== Flagellar Associated Membrane Protein 380 (FAP380), Chlamydomonas reinhardtii ==

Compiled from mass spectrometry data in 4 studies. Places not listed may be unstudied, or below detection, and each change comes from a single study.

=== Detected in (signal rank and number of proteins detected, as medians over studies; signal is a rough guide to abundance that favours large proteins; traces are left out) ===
* cultured cells	no. 1300 of 2900 (4 studies, 780 to 1500)

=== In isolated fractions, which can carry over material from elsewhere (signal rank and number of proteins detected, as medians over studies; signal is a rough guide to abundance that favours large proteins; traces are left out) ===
* cilia	no. 200 of 940 (1 study)

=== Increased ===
* high light for 24 h vs normal light [Chlamydomonas reinhardtii cells grown photoautotrophically in TP medium (strains CC-124, CC-125 and CC-4375 IFT46::YFP)]: 1.6-fold (n=12)